Title: Escherichia coli K4M* versus K4e formatotrophic strains during mevalonate production

Two engineered formatotrophic Escherichia coli strains were compared while producing mevalonate from formate under 0.5 mM IPTG induction. K4e uses a Pseudomonas NAD-dependent formate dehydrogenase. K4M* instead carries a plasmid-borne, molybdenum-dependent formate dehydrogenase complex from Cupriavidus necator, and its plasmid has a lac operator mutation that raises expression.

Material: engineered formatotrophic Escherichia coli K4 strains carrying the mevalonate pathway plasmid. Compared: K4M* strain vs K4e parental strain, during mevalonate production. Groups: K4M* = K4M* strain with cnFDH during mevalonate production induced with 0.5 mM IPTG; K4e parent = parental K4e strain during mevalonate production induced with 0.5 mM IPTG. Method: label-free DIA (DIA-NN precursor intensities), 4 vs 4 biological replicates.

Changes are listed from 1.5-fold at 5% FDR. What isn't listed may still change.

Of 1329 proteins compared, 136 were higher and 134 lower in “K4M*” than in “K4e parent”.

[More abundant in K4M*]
Formate dehydrogenase (fdsA): 190×; 2-methylcitrate synthase (prpC): 36×; Glycine betaine/L-proline transport ATP-binding protein ProV (proV): 17×; Flavohemoprotein (hmp): 9.3×; NAD-dependent formate dehydrogenase beta subunit (fdsB): 9.1×; Thiazole synthase (thiG): 8×; Lactose operon repressor (lacI): 7.2×; Maltose/maltodextrin import ATP-binding protein MalK (malK): 6.8×; Methylisocitrate lyase (prpB): 6.7×; Colicin I receptor (cirA): 5.8×; Maltose operon periplasmic protein (malM): 5.4×; Glycine betaine-binding periplasmic protein (proX): 5.1×.
Bifunctional protein PutA (putA): 4.9×; Chromosomal replication initiator protein DnaA (dnaA): 4.8×; Glucosamine-6-phosphate deaminase (nagB): 4.5×; Chromosome partition protein MukB (mukB): 4.5×; 2-methylcitrate dehydratase (prpD): 4.1×; ATP-dependent RNA helicase DeaD (deaD): 4×; Uncharacterized protein YncE (yncE): 3.9×; Enterobactin synthase component F (entF): 3.9×; Biopolymer transport protein ExbB (exbB): 3.9×; 2-octaprenylphenol hydroxylase (ubiI): 3.6×; HTH-type transcriptional regulator CysB (cysB): 3.6×; Small heat shock protein IbpB (ibpB): 3.5×.
Imidazole glycerol phosphate synthase subunit HisH (hisH): 3.4×; Maltose-binding periplasmic protein (malE): 3.3×; Gamma-glutamyltranspeptidase (ggt): 3.2×; Imidazole glycerol phosphate synthase subunit HisF (hisF): 3.2×; Magnesium-transporting ATPase, P-type 1 (mgtA): 3.1×; HTH-type transcriptional regulator MetR (metR): 3×; 2,4-dienoyl-CoA reductase (fadH): 2.9×; Phosphomethylpyrimidine synthase (thiC): 2.9×; 1-acyl-sn-glycerol-3-phosphate acyltransferase (plsC): 2.8×; Glycine cleavage system transcriptional activator (gcvA): 2.8×; ATP-dependent Clp protease ATP-binding subunit ClpA (clpA): 2.7×; Outer membrane protein F (ompF): 2.7×.
ATP-dependent RNA helicase HrpA (hrpA): 2.6×; Sulfur carrier protein ThiS adenylyltransferase (thiF): 2.6×; Multidrug efflux pump subunit AcrA (acrA): 2.6×; Uncharacterized protein YhcM (yhcM): 2.5×; Oligopeptide transport ATP-binding protein OppF (oppF): 2.5×; sn-glycerol-3-phosphate-binding periplasmic protein UgpB (ugpB): 2.5×; Putative ABC transporter periplasmic-binding protein YdcS (ydcS): 2.5×; T-protein (tyrA): 2.5×; PTS system N-acetylglucosamine-specific EIICBA component (nagE): 2.5×; Uncharacterized oxidoreductase YbdH (ybdH): 2.5×; 1-(5-phosphoribosyl)-5-[(5-phosphoribosylamino)methylideneamino] imidazole-4-carboxamide isomerase (hisA): 2.5×; Periplasmic beta-glucosidase (bglX): 2.5×.
Multidrug efflux pump subunit AcrB (acrB): 2.4×; 5,10-methylenetetrahydrofolate reductase (metF): 2.4×; Ribosomal RNA small subunit methyltransferase I (rsmI): 2.4×; Ferrienterobactin receptor (fepA): 2.4×; Chromosome partition protein MukE (mukE): 2.4×; Periplasmic murein peptide-binding protein (mppA): 2.4×; ATP-dependent dethiobiotin synthetase BioD 1 (bioD1): 2.3×; Histidinol-phosphate aminotransferase (hisC): 2.3×; D-amino acid dehydrogenase small subunit (dadA): 2.3×; Thiamine-phosphate synthase (thiE): 2.3×; Maltoporin (lamB): 2.3×; Uncharacterized ABC transporter ATP-binding protein YbiT (ybiT): 2.2×.
Cyclic pyranopterin monophosphate synthase accessory protein (moaC): 2.2×; Glycerol kinase (glpK): 2.2×; Isochorismatase (entB): 2.2×; Autoinducer 2 kinase LsrK (lsrK): 2.2×; Uncharacterized ABC transporter ATP-binding protein YdcT (ydcT): 2.2×; 3-ketoacyl-CoA thiolase (fadI): 2.2×; Transcriptional regulatory protein TyrR (tyrR): 2.2×; HTH-type transcriptional regulator IscR (iscR): 2.1×; D-methionine transport system permease protein MetI (metI): 2.1×; Periplasmic oligopeptide-binding protein (oppA): 2.1×; Autoinducer 2-binding protein LsrB (lsrB): 2.1×; Homoserine kinase (thrB): 2.1×.
Fatty acid oxidation complex subunit alpha (fadB): 2.1×; Uncharacterized protein YicH (yicH): 2.1×; Uncharacterized protein YfiQ (yfiQ): 2×; Alanine racemase, catabolic (dadX): 2×; D-methionine-binding lipoprotein MetQ (metQ): 2×; Bifunctional aspartokinase/homoserine dehydrogenase 1 (thrA): 2×; Probable ATP-dependent transporter SufC (sufC): 2×; Phage shock protein A (pspA): 2×; Uncharacterized protein YbgS (ybgS): 1.9×; LexA repressor (lexA): 1.9×; Orotidine 5'-phosphate decarboxylase (pyrF): 1.9×; ATP phosphoribosyltransferase (hisG): 1.9×.
D-serine/D-alanine/glycine transporter (cycA): 1.9×; ABC transporter arginine-binding protein 1 (artJ): 1.9×; Protein HemY (hemY): 1.9×; Arylsulfatase (aslA): 1.9×; Histidine-binding periplasmic protein (hisJ): 1.9×; Maltodextrin phosphorylase (malP): 1.8×; Argininosuccinate lyase (argH): 1.8×; Catalase HPII (katE): 1.8×; Non-specific ribonucleoside hydrolase RihC (rihC): 1.8×; Aspartate carbamoyltransferase catalytic chain (pyrB): 1.8×; Multiphosphoryl transfer protein (fruB): 1.8×; Branched-chain-amino-acid aminotransferase (ilvE): 1.7×.
Mannonate dehydratase (uxuA): 1.7×; UTP--glucose-1-phosphate uridylyltransferase (galU): 1.7×; Uncharacterized lipoprotein YfhM (yfhM): 1.7×; ATP-dependent Clp protease ATP-binding subunit ClpX (clpX): 1.7×; Chain length determinant protein (wzzB): 1.7×; Cytochrome bo(3) ubiquinol oxidase subunit 2 (cyoA): 1.7×; Dihydroxy-acid dehydratase (ilvD): 1.7×; Acetolactate synthase isozyme 1 large subunit (ilvB): 1.7×; Argininosuccinate synthase (argG): 1.7×; Histidinol dehydrogenase (hisD): 1.7×; Mannose permease IID component (manZ): 1.6×; Ribonucleoside-diphosphate reductase 1 subunit alpha (nrdA): 1.6×.
Acetylornithine deacetylase (argE): 1.6×; Acetolactate synthase isozyme 1 small subunit (ilvN): 1.6×; Outer membrane protein assembly factor BamC (bamC): 1.6×; 3-isopropylmalate dehydratase large subunit (leuC): 1.6×; PTS system mannitol-specific EIICBA component (mtlA): 1.6×; Periplasmic trehalase (treA): 1.6×; Lipoprotein 28 (nlpA): 1.6×; Protein UshA (ushA): 1.6×; Tryptophan synthase beta chain (trpB): 1.6×; Malate synthase A (aceB): 1.6×; Uncharacterized protein YraR (yraR): 1.6×; 3-hydroxy-3-methylglutaryl coenzyme A reductase (Daci_0287): 1.6×.
Cytochrome bd-I ubiquinol oxidase subunit 1 (cydA): 1.6×; Gamma-aminobutyraldehyde dehydrogenase (prr): 1.6×; Leucine-specific-binding protein (livK): 1.6×; Threonine synthase (thrC): 1.6×; D-alanyl-D-alanine carboxypeptidase DacC (dacC): 1.6×; Probable phospholipid-binding lipoprotein MlaA (mlaA): 1.6×; Bifunctional aspartokinase/homoserine dehydrogenase 2 (metL): 1.5×; Probable pyruvate-flavodoxin oxidoreductase (ydbK): 1.5×; Fructokinase (mak): 1.5×; Putrescine-binding periplasmic protein (potF): 1.5×; Glutamine synthetase (glnA): 1.5×; Cytochrome bo(3) ubiquinol oxidase subunit 1 (cyoB): 1.5×.
Protein QmcA (qmcA): 1.5×; DNA ligase (ligA): 1.5×; Signal peptidase I (lepB): 1.5×; Leucine-responsive regulatory protein (lrp): 1.5×.

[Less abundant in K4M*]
L-ribulose-5-phosphate 4-epimerase UlaF (ulaF): 140×; 3-keto-L-gulonate-6-phosphate decarboxylase UlaD (ulaD): 110×; Galactoside O-acetyltransferase (lacA): 10×; Lactose permease (lacY): 10×; Ribosome modulation factor (rmf): 9.5×; Uncharacterized protein YdcH (ydcH): 7.9×; Multidrug resistance protein MdtE (mdtE): 6.5×; Serine/threonine transporter SstT (sstT): 6×; Valine--pyruvate aminotransferase (avtA): 5.7×; Glutamate decarboxylase alpha (gadA): 5.7×; Dihydrofolate reductase FolM (folM): 5.6×; Cyclopropane-fatty-acyl-phospholipid synthase (cfa): 5.5×; Beta-galactosidase (lacZ): 5.1×.
Ribosomal RNA small subunit methyltransferase J (rsmJ): 4.7×; 50S ribosomal protein L32 (rpmF): 3.9×; Superoxide dismutase (sodB): 3.7×; Autonomous glycyl radical cofactor (grcA): 3.6×; 50S ribosomal protein L30 (rpmD): 3.5×; Glutamate decarboxylase beta (gadB): 3.5×; Acid stress chaperone HdeB (hdeB): 3.4×; Lipoyl synthase (lipA): 3.4×; Galactitol-1-phosphate 5-dehydrogenase (gatD): 3.3×; Cold shock protein CspA (cspA): 3.2×; Low-affinity inorganic phosphate transporter 1 (pitA): 3.1×; 30S ribosomal protein S20 (rpsT): 3×; Protein GnsB (gnsB): 2.9×.
Protein PhnA (phnA): 2.9×; Uncharacterized GST-like protein YibF (yibF): 2.8×; Outer membrane protein slp (slp): 2.8×; Pyridoxine/pyridoxamine 5'-phosphate oxidase (pdxH): 2.8×; Arabinose 5-phosphate isomerase KdsD (kdsD): 2.8×; Uncharacterized HTH-type transcriptional regulator YeeY (yeeY): 2.7×; Uncharacterized protein YcaC (ycaC): 2.7×; Curved DNA-binding protein (cbpA): 2.6×; Protein YciN (yciN): 2.6×; Gamma-glutamylcyclotransferase family protein YtfP (ytfP): 2.6×; S-formylglutathione hydrolase YeiG (yeiG): 2.6×; HTH-type transcriptional regulator YjdC (yjdC): 2.6×; Glutathione reductase (gor): 2.6×.
Chaperone protein ClpB (clpB): 2.5×; Uncharacterized protein YibT (yibT): 2.5×; Universal stress protein D (uspD): 2.5×; Uncharacterized protein YjbR (yjbR): 2.5×; Phosphatidylglycerophosphatase C (pgpC): 2.4×; Uncharacterized protein YebV (yebV): 2.4×; Glutaredoxin-2 (grxB): 2.3×; Ribosomal RNA large subunit methyltransferase J (rlmJ): 2.3×; Universal stress protein A (uspA): 2.3×; Aerobic C4-dicarboxylate transport protein (dctA): 2.3×; Hydrolase YafV (yafV): 2.3×; Alcohol dehydrogenase, propanol-preferring (adhP): 2.3×; Oligopeptidase A (prlC): 2.2×.
Ribosome hibernation promoting factor (hpf): 2.2×; 50S ribosomal protein L27 (rpmA): 2.2×; Putative acyl-CoA dehydrogenase AidB (aidB): 2.1×; 50S ribosomal protein L31 (rpmE): 2.1×; Uncharacterized protein YhiI (yhiI): 2.1×; Deoxyribose-phosphate aldolase (deoC): 2.1×; Succinyl-CoA ligase (sucD): 2×; Catalase-peroxidase (katG): 2×; UPF0381 protein YfcZ (yfcZ): 2×; Glyoxylate/hydroxypyruvate reductase B (ghrB): 2×; Protein YihD (yihD): 2×; Probable glutamate/gamma-aminobutyrate antiporter (gadC): 2×; Succinyl-CoA ligase (sucC): 2×.
Protein MalY (malY): 2×; 30S ribosomal protein S21 (rpsU): 2×; Formate acetyltransferase 1 (pflB): 2×; Protein PhnB (phnB): 2×; 30S ribosomal protein S16 (rpsP): 2×; 30S ribosomal protein S17 (rpsQ): 1.9×; 2,5-diketo-D-gluconic acid reductase B (dkgB): 1.9×; Uncharacterized protein YdiJ (ydiJ): 1.9×; D-malate dehydrogenase [decarboxylating] (dmlA): 1.9×; Uncharacterized protein YdiH (ydiH): 1.9×; Aldehyde reductase YahK (yahK): 1.9×; Aconitate hydratase 2 (acnB): 1.9×; Quercetin 2,3-dioxygenase (yhhW): 1.9×.
Glycine cleavage system H protein (gcvH): 1.8×; Glucose-1-phosphate thymidylyltransferase 1 (rmlA1): 1.8×; Magnesium and cobalt efflux protein CorC (corC): 1.8×; ATP-dependent protease ATPase subunit HslU (hslU): 1.8×; RNA-binding protein YhbY (yhbY): 1.8×; Chaperone protein DnaK (dnaK): 1.8×; 50S ribosomal protein L29 (rpmC): 1.8×; ATP-dependent protease subunit HslV (hslV): 1.8×; Inosine-5'-monophosphate dehydrogenase (guaB): 1.8×; Acid stress chaperone HdeA (hdeA): 1.8×; L-serine dehydratase 1 (sdaA): 1.8×; Pyruvate kinase I (pykF): 1.8×; Selenocysteine-specific elongation factor (selB): 1.8×.
Aromatic-amino-acid aminotransferase (tyrB): 1.7×; 50S ribosomal protein L25 (rplY): 1.7×; Glycine--tRNA ligase alpha subunit (glyQ): 1.7×; Oxygen-insensitive NAD(P)H nitroreductase (nfnB): 1.7×; Ribosome-associated inhibitor A (raiA): 1.7×; Transcriptional regulatory protein RstA (rstA): 1.7×; Molecular chaperone Hsp31 and glyoxalase 3 (hchA): 1.7×; 30S ribosomal protein S14 (rpsN): 1.7×; 33 kDa chaperonin (hslO): 1.7×; 50S ribosomal protein L33 (rpmG): 1.7×; Glycine--tRNA ligase beta subunit (glyS): 1.7×; HIT-like protein HinT (hinT): 1.7×; Galactitol-specific phosphotransferase enzyme IIA component (gatA): 1.7×.
UPF0250 protein YbeD (ybeD): 1.7×; Transaldolase A (talA): 1.7×; Uncharacterized protein YiaF (yiaF): 1.7×; Protein YhjJ (yhjJ): 1.6×; Cold shock-like protein CspC (cspC): 1.6×; UPF0438 protein YifE (yifE): 1.6×; D-tagatose-1,6-bisphosphate aldolase subunit GatY (gatY): 1.6×; Transketolase 2 (tktB): 1.6×; Triosephosphate isomerase (tpiA): 1.6×; Chaperone protein HtpG (htpG): 1.6×; Ribose-5-phosphate isomerase A (rpiA): 1.6×; Glutamine--tRNA ligase (glnS): 1.6×; GMP synthase [glutamine-hydrolyzing] (guaA): 1.6×.
50S ribosomal protein L24 (rplX): 1.6×; Quinone oxidoreductase 1 (qorA): 1.6×; Adenine phosphoribosyltransferase (apt): 1.6×; Peptide chain release factor 2 (prfB): 1.6×; Uncharacterized protein YhhA (yhhA): 1.6×; 50S ribosomal protein L15 (rplO): 1.5×; Acetolactate synthase isozyme 3 large subunit (ilvI): 1.5×; Multifunctional CCA protein (cca): 1.5×; 30S ribosomal protein S10 (rpsJ): 1.5×; 50S ribosomal protein L4 (rplD): 1.5×; 50S ribosomal protein L28 (rpmB): 1.5×; DNA protection during starvation protein (dps): 1.5×; 30S ribosomal protein S12 (rpsL): 1.5×.
50S ribosomal protein L6 (rplF): 1.5×.

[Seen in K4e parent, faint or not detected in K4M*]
L-ribulose-5-phosphate 3-epimerase UlaE (ulaE): 4/4 replicates; Uncharacterized deoxyribonuclease YjjV (yjjV): 4/4 replicates; Uncharacterized protein YmdF (ymdF): 4/4 replicates.

The Cupriavidus subunits FdsA and FdsB rise sharply. Proteins of the ascorbate-utilisation ula operon drop over 100-fold, and the lac operon, acid-resistance and stationary-phase proteins (GadA, HdeB, Rmf) are lower. The strains differ in growth rate and construction history as well as in the enzyme, so some changes may reflect growth state.